== Chromatin-bound proteins of leptotene/zygotene spermatocytes from mouse testis [1-417 of 1668] ==

Leptotene and zygotene spermatocytes, the early stages of meiotic prophase I, were isolated by fluorescence-activated cell sorting from testes of mice whose germ cells carry a Stra8-Cre-activated tdTomato reporter. Nuclei were isolated and washed with low salt. Proteins still bound to chromatin were then extracted with high salt and afterwards with SDS. The study asked whether the testis-specific lactate dehydrogenase LDHC, which makes L-2-hydroxyglutarate, sits on meiotic chromatin. Contrary to its usual view as a cytoplasmic glycolytic enzyme, LDHC was found on chromatin of later pachytene to diakinesis cells, but not at these earlier stages.

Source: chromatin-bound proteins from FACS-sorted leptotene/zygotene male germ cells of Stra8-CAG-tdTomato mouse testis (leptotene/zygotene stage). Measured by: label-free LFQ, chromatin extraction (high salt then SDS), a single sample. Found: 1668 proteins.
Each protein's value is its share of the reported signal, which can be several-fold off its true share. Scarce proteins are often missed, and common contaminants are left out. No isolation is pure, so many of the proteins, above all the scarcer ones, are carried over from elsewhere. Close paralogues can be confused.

1. H1-1 (Histone H1.1)	16%
2. H1-2 (Histone H1.2)	12%
3. H3c2/H3c1/H3-3a/… (Histone H3.2)	9.5%
4. H1f6 (H1.6 linker histone, cluster member)	7.2%
5. H4c1 (Histone H4)	6.2%
6. H2bc1 (Histone H2B type 1-A)	3.9%
7. H1-4 (Histone H1.4)	3.3%
8. H1-3 (Histone H1.3)	3.2%
9. Scml2 (Scm polycomb group protein like 2)	1.3%
10. H2ax/H2ac21 (Histone H2AX)	1.3%
11. Hist1h2ap/Hist1h2ao/Hist1h2an/… (Histone H2A type 1-P)	1.2%
12. H2bc14 (Histone H2B type 1-M)	0.94%
13. Hnrnpa2b1 (Heterogeneous nuclear ribonucleoproteins A2/B1)	0.74%
14. Actb (Actin, cytoplasmic 1)	0.59%
15. Rpl6 (Large ribosomal subunit protein eL6)	0.51%
16. Hnrnpa3 (Heterogeneous nuclear ribonucleoprotein A3)	0.47%
17. Hnrnpu (Heterogeneous nuclear ribonucleoprotein U)	0.45%
18. H1-0 (Histone H1.0)	0.45%
19. Cirbp (Cold-inducible RNA-binding protein)	0.43%
20. Rps27a/Uba52/Ubb/… (Ubiquitin-ribosomal protein eS31 fusion protein)	0.42%
21. Ncl (Nucleolin)	0.4%
22. Hmgn2 (Non-histone chromosomal protein HMG-17)	0.39%
23. Srsf6 (Serine/arginine-rich splicing factor 6)	0.37%
24. Hnrnpl (Heterogeneous nuclear ribonucleoprotein L)	0.36%
25. Hnrnpd (Heterogeneous nuclear ribonucleoprotein D0)	0.34%
26. Rpl14 (Large ribosomal subunit protein eL14)	0.34%
27. Rpl7 (Large ribosomal subunit protein uL30)	0.32%
28. Rpl13a (Large ribosomal subunit protein uL13)	0.31%
29. Hnrnpa1 (Heterogeneous nuclear ribonucleoprotein A1)	0.28%
30. Hnrnph1 (Heterogeneous nuclear ribonucleoprotein H)	0.27%
31. Hnrnpab (Heterogeneous nuclear ribonucleoprotein A/B)	0.26%
32. Hnrnpa0 (Heterogeneous nuclear ribonucleoprotein A0)	0.26%
33. Hnrnpm (Heterogeneous nuclear ribonucleoprotein M)	0.25%
34. Rpl23a (Large ribosomal subunit protein uL23)	0.25%
35. Hnrnpc (Heterogeneous nuclear ribonucleoproteins C1/C2)	0.25%
36. Rpl7a (Large ribosomal subunit protein eL8)	0.25%
37. Matr3 (Matrin-3)	0.25%
38. Elavl1 (ELAV-like protein 1)	0.24%
39. Dhx9 (ATP-dependent RNA helicase A)	0.24%
40. Dazl (Deleted in azoospermia-like)	0.24%
41. Rbmxl1 (RNA binding motif protein, X-linked-like-1)	0.24%
42. Hnrnpk (Heterogeneous nuclear ribonucleoprotein K)	0.24%
43. Rpl8 (Large ribosomal subunit protein uL2)	0.22%
44. Srsf3 (Serine/arginine-rich splicing factor 3)	0.22%
45. Top2a (DNA topoisomerase 2-alpha)	0.21%
46. Ddx5 (Probable ATP-dependent RNA helicase DDX5)	0.21%
47. Eef1a1 (Elongation factor 1-alpha 1)	0.21%
48. Rpl18 (Large ribosomal subunit protein eL18)	0.2%
49. Rpl3 (Large ribosomal subunit protein uL3)	0.2%
50. Hnrnph3 (Heterogeneous nuclear ribonucleoprotein H3)	0.18%
51. Rbmxl2	0.17%
52. Rpl4 (Large ribosomal subunit protein uL4)	0.17%
53. Rpl31 (Large ribosomal subunit protein eL31)	0.16%
54. H1-5 (Histone H1.5)	0.16%
55. Fbl (rRNA 2'-O-methyltransferase fibrillarin)	0.15%
56. Rpl28 (Large ribosomal subunit protein eL28)	0.15%
57. Rsl1d1 (Ribosomal L1 domain-containing protein 1)	0.15%
58. Srsf1 (Serine/arginine-rich splicing factor 1)	0.15%
59. Raly (RNA-binding protein Raly)	0.15%
60. Baz1b (Tyrosine-protein kinase BAZ1B)	0.15%
61. Rpl10a (Large ribosomal subunit protein uL1)	0.15%
62. Sfpq (Splicing factor, proline- and glutamine-rich)	0.14%
63. Rpl11 (Large ribosomal subunit protein uL5)	0.14%
64. Npm1 (Nucleophosmin)	0.14%
65. Rpl34 (Large ribosomal subunit protein eL34)	0.14%
66. Hspa8 (Heat shock cognate 71 kDa protein)	0.14%
67. Ddx21 (Nucleolar RNA helicase 2)	0.13%
68. Hnrnpdl (Heterogeneous nuclear ribonucleoprotein D-like)	0.13%
69. Rpl15 (Large ribosomal subunit protein eL15)	0.13%
70. H2bc26 (Histone H2B type 3-B)	0.13%
71. Srsf7 (Serine/arginine-rich splicing factor 7)	0.13%
72. Prpf19 (Pre-mRNA-processing factor 19)	0.12%
73. Rps9 (Small ribosomal subunit protein uS4)	0.12%
74. Rpl22 (Large ribosomal subunit protein eL22)	0.12%
75. Ptbp1 (Polypyrimidine tract-binding protein 1)	0.12%
76. Rps8 (Small ribosomal subunit protein eS8)	0.12%
77. Srsf2 (Serine/arginine-rich splicing factor 2)	0.12%
78. Rplp0 (Large ribosomal subunit protein uL10)	0.11%
79. H2az2/H2az1 (Histone H2A.V)	0.11%
80. Rbbp4 (Histone-binding protein RBBP4)	0.11%
81. Rps6 (Small ribosomal subunit protein eS6)	0.11%
82. Rps11 (Small ribosomal subunit protein uS17)	0.11%
83. Fus (RNA-binding protein FUS)	0.11%
84. Rpl12 (Large ribosomal subunit protein uL11)	0.11%
85. Fxr1 (RNA-binding protein FXR1)	0.11%
86. Parp1 (Poly [ADP-ribose] polymerase)	0.11%
87. Rps18 (Small ribosomal subunit protein uS13)	0.1%
88. Ilf2 (Interleukin enhancer-binding factor 2)	0.1%
89. Ddx39a (ATP-dependent RNA helicase DDX39A)	0.1%
90. Rps3a (Small ribosomal subunit protein eS1)	0.098%
91. Khdrbs1 (KH domain-containing, RNA-binding, signal transduction-associated protein 1)	0.097%
92. Nop56 (Nucleolar protein 56)	0.097%
93. Ssb (Lupus La protein homolog)	0.094%
94. Acta1/Actc1/Actg2/… (Actin, alpha skeletal muscle)	0.094%
95. Ddx17 (Probable ATP-dependent RNA helicase DDX17)	0.094%
96. Elavl2/Elavl4 (ELAV-like protein 2)	0.093%
97. Hnrnpr (Heterogeneous nuclear ribonucleoprotein Q)	0.092%
98. Cltc (Clathrin heavy chain 1)	0.092%
99. Rps4x (Small ribosomal subunit protein eS4)	0.092%
100. Smarca5 (SWI/SNF-related matrix-associated actin-dependent regulator of chromatin subfamily A member 5)	0.092%
101. H1f10 (H1 histone family, member X)	0.09%
102. Mybbp1a (Myb-binding protein 1A)	0.085%
103. Hspa2 (Heat shock-related 70 kDa protein 2)	0.083%
104. Hmga1 (High mobility group protein HMG-I/HMG-Y)	0.082%
105. Ilf3 (Interleukin enhancer-binding factor 3)	0.081%
106. Lmnb1 (Lamin-B1)	0.079%
107. Hells (Lymphocyte-specific helicase)	0.079%
108. Eif4a3 (Eukaryotic initiation factor 4A-III)	0.078%
109. Tardbp (TAR DNA-binding protein 43)	0.075%
110. Rpl27a (Large ribosomal subunit protein uL15)	0.074%
111. Rbm14 (RNA-binding protein 14)	0.074%
112. Rpl5 (Large ribosomal subunit protein uL18)	0.074%
113. Rpl13 (Large ribosomal subunit protein eL13)	0.073%
114. Gatad2a (Transcriptional repressor p66 alpha)	0.073%
115. Myef2 (Myelin expression factor 2)	0.072%
116. Tuba3a (Tubulin alpha-3 chain)	0.072%
117. Slc25a31 (ADP/ATP translocase 4)	0.072%
118. Bclaf1 (Bcl-2-associated transcription factor 1)	0.072%
119. Rpl26 (Large ribosomal subunit protein uL24)	0.071%
120. Rps14 (Small ribosomal subunit protein uS11)	0.071%
121. Rps13 (Small ribosomal subunit protein uS15)	0.071%
122. Pcbp2 (Poly(rC) binding protein 2)	0.071%
123. Snrnp70 (U1 small nuclear ribonucleoprotein 70 kDa)	0.071%
124. Psip1 (PC4 and SFRS1-interacting protein)	0.071%
125. Nat10 (RNA cytidine acetyltransferase)	0.07%
126. Safb (Scaffold attachment factor B1)	0.07%
127. Rcc1 (Regulator of chromosome condensation)	0.07%
128. Rpl17 (Large ribosomal subunit protein uL22)	0.07%
129. Fmr1 (Fragile X messenger ribonucleoprotein 1)	0.069%
130. Hdgfl3 (Hepatoma-derived growth factor-related protein 3)	0.067%
131. Cenpv (Centromere protein V)	0.067%
132. Rpl24 (Large ribosomal subunit protein eL24)	0.066%
133. Eftud2 (116 kDa U5 small nuclear ribonucleoprotein component)	0.066%
134. Sycp2 (Synaptonemal complex protein 2)	0.064%
135. Srsf9 (Serine/arginine-rich splicing factor 9)	0.064%
136. Hnrnpf (Heterogeneous nuclear ribonucleoprotein F)	0.064%
137. Ran (GTP-binding nuclear protein Ran)	0.062%
138. Ptbp2 (Polypyrimidine tract-binding protein 2)	0.06%
139. Snrnp200 (U5 small nuclear ribonucleoprotein 200 kDa helicase)	0.06%
140. Rpl36 (Large ribosomal subunit protein eL36)	0.059%
141. Dhx40 (Probable ATP-dependent RNA helicase DHX40)	0.058%
142. Mageb4 (Melanoma-associated antigen B4)	0.058%
143. Syncrip (Heterogeneous nuclear ribonucleoprotein Q)	0.058%
144. Hp1bp3 (Heterochromatin protein 1-binding protein 3)	0.058%
145. Dpep3 (Dipeptidase 3)	0.057%
146. Pdcd11 (Protein RRP5 homolog)	0.056%
147. Thrap3 (Thyroid hormone receptor-associated protein 3)	0.055%
148. Sf3b3 (Splicing factor 3B subunit 3)	0.055%
149. Ppan (Suppressor of SWI4 1 homolog)	0.054%
150. Smchd1 (Structural maintenance of chromosomes flexible hinge domain-containing protein 1)	0.054%
151. Rbm39 (RNA-binding protein 39)	0.053%
152. Ddb1 (DNA damage-binding protein 1)	0.052%
153. Prpf8 (Pre-mRNA-processing-splicing factor 8)	0.051%
154. Snrpd1 (Small nuclear ribonucleoprotein Sm D1)	0.051%
155. Ppib (Peptidyl-prolyl cis-trans isomerase B)	0.051%
156. Pspc1 (Paraspeckle component 1)	0.051%
157. Rps16 (Small ribosomal subunit protein uS9)	0.05%
158. Macroh2a1 (Core histone macro-H2A.1)	0.049%
159. U2af1 (Splicing factor U2AF 35 kDa subunit)	0.049%
160. Supt16h (FACT complex subunit SPT16)	0.048%
161. Eif6 (Eukaryotic translation initiation factor 6)	0.048%
162. Acin1 (Apoptotic chromatin condensation inducer in the nucleus)	0.048%
163. Glyr1 (Cytokine-like nuclear factor N-PAC)	0.048%
164. Rps3 (Small ribosomal subunit protein uS3)	0.048%
165. Gtpbp4 (GTP-binding protein 4)	0.047%
166. Tra2b (Transformer-2 protein homolog beta)	0.047%
167. Plrg1 (Pleiotropic regulator 1)	0.047%
168. Rrp12 (RRP12-like protein)	0.047%
169. Rps23 (Small ribosomal subunit protein uS12)	0.047%
170. Dnmt1 (DNA (cytosine-5)-methyltransferase 1)	0.047%
171. Rbm8a (RNA-binding protein 8A)	0.047%
172. Rpl18a (Large ribosomal subunit protein eL20)	0.046%
173. Top1 (DNA topoisomerase 1)	0.045%
174. Nifk (MKI67 FHA domain-interacting nucleolar phosphoprotein)	0.045%
175. Ranbp2 (E3 SUMO-protein ligase RanBP2)	0.045%
176. Wdr43 (WD repeat-containing protein 43)	0.045%
177. Snrnp40 (U5 small nuclear ribonucleoprotein 40 kDa protein)	0.045%
178. Smc3 (Structural maintenance of chromosomes protein 3)	0.044%
179. Gnai3 (Guanine nucleotide-binding protein G(i) subunit alpha-3)	0.044%
180. Pds5b (Sister chromatid cohesion protein PDS5 homolog B)	0.043%
181. Smc1b (Structural maintenance of chromosomes protein 1B)	0.043%
182. Atad2 (ATPase family AAA domain-containing protein 2)	0.043%
183. Tubb4b/Tubb4a (Tubulin beta-4B chain)	0.043%
184. Nop2 (28S rRNA (cytosine-C(5))-methyltransferase)	0.042%
185. Kif23 (Kinesin-like protein KIF23)	0.042%
186. Ssrp1 (FACT complex subunit SSRP1)	0.042%
187. Tex101 (Testis-expressed protein 101)	0.042%
188. Ddb2 (DNA damage-binding protein 2)	0.041%
189. Sycp3 (Synaptonemal complex protein 3)	0.041%
190. Slc25a3 (Solute carrier family 25 member 3)	0.041%
191. Ddx23 (Probable ATP-dependent RNA helicase DDX23)	0.041%
192. Eif5b (Eukaryotic translation initiation factor 5B)	0.041%
193. Sap18 (Histone deacetylase complex subunit SAP18)	0.04%
194. Ezhip (EZH inhibitory protein)	0.04%
195. Rae1 (mRNA export factor)	0.04%
196. Dhx15 (ATP-dependent RNA helicase DHX15)	0.039%
197. Sub1 (Activated RNA polymerase II transcriptional coactivator p15)	0.039%
198. Wdr3 (WD repeat-containing protein 3)	0.039%
199. Nop58 (Nucleolar protein 58)	0.039%
200. Prps1 (Ribose-phosphate pyrophosphokinase 1)	0.038%
201. Tbl3 (Transducin beta-like protein 3)	0.038%
202. Smu1 (WD40 repeat-containing protein SMU1)	0.038%
203. Npm3 (Nucleoplasmin-3)	0.038%
204. Fau (Ubiquitin-like FUBI-ribosomal protein eS30 fusion protein)	0.037%
205. Hspa5 (Endoplasmic reticulum chaperone BiP)	0.037%
206. Rrp1b (Ribosomal RNA processing protein 1 homolog B)	0.036%
207. Rps2 (Small ribosomal subunit protein uS5)	0.036%
208. Ap2b1 (AP-2 complex subunit beta)	0.036%
209. Ap2m1 (AP-2 complex subunit mu)	0.036%
210. Nolc1 (Nucleolar and coiled-body phosphoprotein 1)	0.035%
211. Top2b (DNA topoisomerase 2-beta)	0.035%
212. Rbmyf9/Rbmy (RNA-binding motif protein, Y chromosome, family 9)	0.035%
213. Tmpo (Lamina-associated polypeptide 2, isoforms alpha/zeta)	0.035%
214. Rnps1 (RNA-binding protein with serine-rich domain 1)	0.035%
215. Edc4 (Enhancer of mRNA-decapping protein 4)	0.035%
216. Gnb1 (Guanine nucleotide-binding protein G(I)/G(S)/G(T) subunit beta-1)	0.035%
217. Lyar (Cell growth-regulating nucleolar protein)	0.034%
218. Ddx1 (ATP-dependent RNA helicase DDX1)	0.034%
219. Snrpd2 (Small nuclear ribonucleoprotein Sm D2)	0.034%
220. Rpl23 (Large ribosomal subunit protein uL14)	0.034%
221. Znf512 (Zinc finger protein 512)	0.034%
222. Sf3b2 (Splicing factor 3B subunit 2)	0.034%
223. Nono (Non-POU domain-containing octamer-binding protein)	0.034%
224. Wbp11 (WW domain-binding protein 11)	0.034%
225. Eif2s3y (Eukaryotic translation initiation factor 2 subunit 3, Y-linked)	0.033%
226. Racgap1 (Rac GTPase-activating protein 1)	0.033%
227. Sf3b1 (Splicing factor 3B subunit 1)	0.033%
228. Heatr1 (HEAT repeat-containing protein 1)	0.033%
229. Ddx18 (ATP-dependent RNA helicase DDX18)	0.033%
230. Rbm25 (RNA-binding protein 25)	0.032%
231. Ik (Protein Red)	0.032%
232. Pabpc1 (Polyadenylate-binding protein 1)	0.032%
233. Nmt2 (Glycylpeptide N-tetradecanoyltransferase 2)	0.032%
234. Rangap1 (Ran GTPase-activating protein 1)	0.032%
235. Rrs1 (Ribosome biogenesis regulatory protein homolog)	0.032%
236. Sgpl1 (Sphingosine-1-phosphate lyase 1)	0.032%
237. Serbp1 (SERPINE1 mRNA-binding protein 1)	0.032%
238. Dkc1 (H/ACA ribonucleoprotein complex subunit DKC1)	0.031%
239. Nup160 (Nuclear pore complex protein Nup160)	0.031%
240. Larp7 (La-related protein 7)	0.031%
241. Ckap5 (Cytoskeleton-associated protein 5)	0.031%
242. Csnk1a1 (Casein kinase I isoform alpha)	0.03%
243. Stard9 (StAR-related lipid transfer protein 9)	0.03%
244. Znf326 (DBIRD complex subunit ZNF326)	0.03%
245. Rps7 (Small ribosomal subunit protein eS7)	0.03%
246. Ewsr1 (RNA-binding protein EWS)	0.03%
247. Rrp1 (Ribosomal RNA processing protein 1 homolog A)	0.029%
248. Prpf40a (Pre-mRNA-processing factor 40 homolog A)	0.029%
249. Pes1 (Pescadillo homolog)	0.029%
250. Ybx1 (Y-box-binding protein 1)	0.029%
251. Hdac1 (Histone deacetylase 1)	0.029%
252. Kif2a (Kinesin-like protein KIF2A)	0.029%
253. Hsp90ab1 (Heat shock protein HSP 90-beta)	0.029%
254. Utp20 (Small subunit processome component 20 homolog)	0.029%
255. Mdn1 (Midasin)	0.028%
256. Baz1a (Bromodomain adjacent to zinc finger domain protein 1A)	0.028%
257. Pcm1 (Pericentriolar material 1 protein)	0.028%
258. Ebna1bp2 (Probable rRNA-processing protein EBP2)	0.028%
259. Afg2a (ATPase family gene 2 protein homolog A)	0.028%
260. Pnn (Pinin)	0.028%
261. Zcwpw1 (Zinc finger CW-type PWWP domain protein 1)	0.028%
262. Kpnb1 (Importin subunit beta-1)	0.028%
263. Cct4 (T-complex protein 1 subunit delta)	0.027%
264. Strbp (Spermatid perinuclear RNA-binding protein)	0.027%
265. Nup153 (Nuclear pore complex protein Nup153)	0.027%
266. Gemin5 (Gem-associated protein 5)	0.027%
267. Nup133 (Nuclear pore complex protein Nup133)	0.027%
268. Suv39h1 (Histone-lysine N-methyltransferase SUV39H1)	0.027%
269. Ddx39b (Spliceosome RNA helicase Ddx39b)	0.027%
270. Rpl38 (Large ribosomal subunit protein eL38)	0.027%
271. Krr1 (KRR1 small subunit processome component homolog)	0.027%
272. Hmgb2 (High mobility group protein B2)	0.027%
273. Cpsf7 (Cleavage and polyadenylation specificity factor subunit 7)	0.026%
274. Mdc1 (Mediator of DNA damage checkpoint protein 1)	0.026%
275. Dek (Protein DEK)	0.026%
276. Coro1c (Coronin-1C)	0.026%
277. Srrm1 (Serine/arginine repetitive matrix protein 1)	0.026%
278. U2af2 (Splicing factor U2AF 65 kDa subunit)	0.026%
279. Utp18 (U3 small nucleolar RNA-associated protein 18 homolog)	0.026%
280. Snrpd3 (Small nuclear ribonucleoprotein Sm D3)	0.026%
281. Fxr2 (RNA-binding protein FXR2)	0.026%
282. Prss50 (Probable threonine protease PRSS50)	0.026%
283. Dlat (Dihydrolipoyllysine-residue acetyltransferase component of pyruvate dehydrogenase complex, mitochondrial)	0.026%
284. Dnttip2 (Deoxynucleotidyltransferase terminal-interacting protein 2)	0.025%
285. Nup98 (Nuclear pore complex protein Nup98-Nup96)	0.025%
286. Bysl (Bystin)	0.025%
287. Hormad1 (HORMA domain-containing protein 1)	0.025%
288. H2bw2 (H2B.W histone 2)	0.025%
289. Nup205 (Nucleoporin 205)	0.025%
290. Rrp9 (U3 small nucleolar RNA-interacting protein 2)	0.025%
291. Lrrc59 (Leucine-rich repeat-containing protein 59)	0.025%
292. Wdr36 (WD repeat domain 36)	0.025%
293. Nup93 (Nuclear pore complex protein Nup93)	0.024%
294. Surf6 (Surfeit locus protein 6)	0.024%
295. Tra2a (Transformer-2 protein homolog alpha)	0.024%
296. Tex14 (Inactive serine/threonine-protein kinase TEX14)	0.024%
297. Ddx27 (Probable ATP-dependent RNA helicase DDX27)	0.024%
298. Rpl9 (Large ribosomal subunit protein uL6)	0.024%
299. Cbx3 (Chromobox protein homolog 3)	0.024%
300. Prpf4 (U4/U6 small nuclear ribonucleoprotein Prp4)	0.024%
301. Igf2bp1 (Insulin-like growth factor 2 mRNA-binding protein 1)	0.024%
302. Ncoa5 (Nuclear receptor coactivator 5)	0.024%
303. Pum3 (Pumilio homolog 3)	0.024%
304. Cdc5l (Cell division cycle 5-like protein)	0.023%
305. Rtcb (RNA-splicing ligase RtcB homolog)	0.023%
306. Hsp90aa1 (Heat shock protein HSP 90-alpha)	0.023%
307. Prpf6 (Pre-mRNA-processing factor 6)	0.023%
308. Qars1 (Glutamine--tRNA ligase)	0.023%
309. Cdk13 (Cyclin-dependent kinase 13)	0.023%
310. Lmna (Prelamin-A/C)	0.022%
311. Mcm3 (DNA replication licensing factor MCM3)	0.022%
312. Rpl32 (Large ribosomal subunit protein eL32)	0.022%
313. Rrp15 (RRP15-like protein)	0.022%
314. Gapdh (Glyceraldehyde-3-phosphate dehydrogenase)	0.022%
315. Rpa1 (Replication protein A 70 kDa DNA-binding subunit)	0.022%
316. Trip12 (E3 ubiquitin-protein ligase TRIP12)	0.022%
317. Nup43 (Nucleoporin Nup43)	0.022%
318. Pabpn1 (Polyadenylate-binding protein 2)	0.021%
319. Eprs1 (Bifunctional glutamate/proline--tRNA ligase)	0.021%
320. Imp4 (U3 small nucleolar ribonucleoprotein protein IMP4)	0.021%
321. Srsf5 (Serine/arginine-rich splicing factor 5)	0.021%
322. Nsd2 (Histone-lysine N-methyltransferase NSD2)	0.021%
323. Cct5 (T-complex protein 1 subunit epsilon)	0.021%
324. Thoc5 (THO complex subunit 5 homolog)	0.021%
325. Mki67 (Proliferation marker protein Ki-67)	0.021%
326. Poc1a (POC1 centriolar protein homolog A)	0.021%
327. Wdr46 (WD repeat-containing protein 46)	0.02%
328. Sart1 (U4/U6.U5 tri-snRNP-associated protein 1)	0.02%
329. Bms1 (BMS1 homolog, ribosome assembly protein (Yeast))	0.02%
330. Utp15 (U3 small nucleolar RNA-associated protein 15 homolog)	0.02%
331. Usp7 (Ubiquitin carboxyl-terminal hydrolase 7)	0.02%
332. Hadha (Trifunctional enzyme subunit alpha, mitochondrial)	0.02%
333. Ddx6 (Probable ATP-dependent RNA helicase DDX6)	0.02%
334. Snw1 (SNW domain-containing protein 1)	0.02%
335. Ap2a1 (AP-2 complex subunit alpha-1)	0.02%
336. Kpna2 (Importin subunit alpha-1)	0.02%
337. Lbr (Delta(14)-sterol reductase LBR)	0.02%
338. Rbm28 (RNA-binding protein 28)	0.02%
339. Dars1 (Aspartate--tRNA ligase, cytoplasmic)	0.02%
340. Utp4 (U3 small nucleolar RNA-associated protein 4 homolog)	0.02%
341. Wdr18 (WD repeat-containing protein 18)	0.02%
342. Gm773 (Gene model 773, (NCBI))	0.019%
343. Phf5a (PHD finger-like domain-containing protein 5A)	0.019%
344. Alyref (THO complex subunit 4)	0.019%
345. Wdr5 (WD repeat-containing protein 5)	0.019%
346. Mtrex (Exosome RNA helicase MTR4)	0.019%
347. Numa1 (Nuclear mitotic apparatus protein 1)	0.019%
348. U2surp (U2 snRNP-associated SURP motif-containing protein)	0.019%
349. Rps24 (Small ribosomal subunit protein eS24)	0.019%
350. Thoc2 (THO complex subunit 2)	0.019%
351. Sf3a3 (Splicing factor 3A subunit 3)	0.019%
352. Ccar1 (Cell division cycle and apoptosis regulator protein 1)	0.019%
353. Rars1 (Arginine--tRNA ligase, cytoplasmic)	0.019%
354. Sarnp (SAP domain-containing ribonucleoprotein)	0.018%
355. Xrcc1 (DNA repair protein XRCC1)	0.018%
356. Snu13 (NHP2-like protein 1)	0.018%
357. Rpsa (Small ribosomal subunit protein uS2)	0.018%
358. Usp3 (Ubiquitin carboxyl-terminal hydrolase 3)	0.018%
359. Ddx10 (Probable ATP-dependent RNA helicase DDX10)	0.018%
360. Usp39 (Ubiquitin carboxyl-terminal hydrolase 39)	0.018%
361. Dync1h1 (Cytoplasmic dynein 1 heavy chain 1)	0.018%
362. Pcna (Proliferating cell nuclear antigen)	0.018%
363. Nop16 (Nucleolar protein 16)	0.018%
364. Mak16 (Protein MAK16 homolog)	0.018%
365. Fip1l1 (Pre-mRNA 3'-end-processing factor FIP1)	0.018%
366. Prpf3 (U4/U6 small nuclear ribonucleoprotein Prp3)	0.018%
367. Pak1ip1 (p21-activated protein kinase-interacting protein 1)	0.018%
368. Dnmt3a (DNA (cytosine-5)-methyltransferase 3A)	0.018%
369. Rpn1 (Dolichyl-diphosphooligosaccharide--protein glycosyltransferase subunit 1)	0.018%
370. Ddx50 (ATP-dependent RNA helicase DDX50)	0.017%
371. Rps15a (Small ribosomal subunit protein uS8)	0.017%
372. Rcl1 (RNA 3'-terminal phosphate cyclase-like protein)	0.017%
373. Nop14 (Nucleolar protein 14)	0.017%
374. Ubtf (Nucleolar transcription factor 1)	0.017%
375. Rps5 (Small ribosomal subunit protein uS7)	0.017%
376. Lig3 (DNA ligase 3)	0.017%
377. Ybx2 (Y-box-binding protein 2)	0.017%
378. Hadhb (Trifunctional enzyme subunit beta, mitochondrial)	0.017%
379. Hmgb1 (High mobility group protein B1)	0.017%
380. Rbm15 (RNA-binding protein 15)	0.017%
381. Rbm5 (RNA-binding protein 5)	0.017%
382. Rps20 (Small ribosomal subunit protein uS10)	0.017%
383. Cebpz (CCAAT/enhancer-binding protein zeta)	0.017%
384. Baz2a (Bromodomain adjacent to zinc finger domain protein 2A)	0.017%
385. Myo1b (Unconventional myosin-Ib)	0.017%
386. Pphln1 (Periphilin-1)	0.017%
387. Snrpn/Snrpb (Small nuclear ribonucleoprotein-associated protein N)	0.016%
388. Frg1 (Protein FRG1)	0.016%
389. Cbx5 (Chromobox protein homolog 5)	0.016%
390. Wdr37 (WD repeat-containing protein 37)	0.016%
391. Immt (MICOS complex subunit Mic60)	0.016%
392. Alkbh5 (RNA demethylase ALKBH5)	0.016%
393. LRWD1 (Leucine-rich repeat and WD repeat-containing protein 1)	0.016%
394. Ppig (Peptidyl-prolyl cis-trans isomerase G)	0.016%
395. Tex30 (Testis-expressed protein 30)	0.016%
396. Ythdc2 (3'-5' RNA helicase YTHDC2)	0.016%
397. Ncbp3 (Nuclear cap-binding protein subunit 3)	0.016%
398. Rcc2 (Protein RCC2)	0.016%
399. Copa (Coatomer subunit alpha)	0.016%
400. Nol10 (Nucleolar protein 10)	0.016%
401. Ngdn (Neuroguidin)	0.016%
402. Hmgn1 (Non-histone chromosomal protein HMG-14)	0.016%
403. Rbbp5 (Retinoblastoma-binding protein 5)	0.016%
404. Cpsf1 (Cleavage and polyadenylation specificity factor subunit 1)	0.016%
405. Sf3a2 (Splicing factor 3A subunit 2)	0.016%
406. Mta1 (Metastasis-associated protein MTA1)	0.016%
407. Ythdc1 (YTH domain-containing protein 1)	0.016%
408. Cpsf6 (Cleavage and polyadenylation specificity factor subunit 6)	0.016%
409. Farsb (Phenylalanine--tRNA ligase beta subunit)	0.015%
410. Nvl (Nuclear valosin-containing protein-like)	0.015%
411. Usp26 (Ubiquitin carboxyl-terminal hydrolase 26)	0.015%
412. Rbm17 (Splicing factor 45)	0.015%
413. Srbd1 (S1 RNA-binding domain-containing protein 1)	0.015%
414. Pelp1 (Proline-, glutamic acid- and leucine-rich protein 1)	0.015%
415. Rfc2 (Replication factor C subunit 2)	0.015%
416. Eif2s1 (Eukaryotic translation initiation factor 2 subunit 1)	0.015%
417. Srrt (Serrate RNA effector molecule homolog)	0.015%

Values are each protein's share of the summed intensity in the sample, not absolute amounts. Core and linker histones dominate the top, followed by heterogeneous nuclear ribonucleoproteins, splicing factors and ribosomal proteins. This shows that the chromatin extract also carries RNA-bound and nucleolar material. Germline-specific proteins such as the polycomb-like protein SCML2 and the RNA-binding protein DAZL are among the more abundant entries.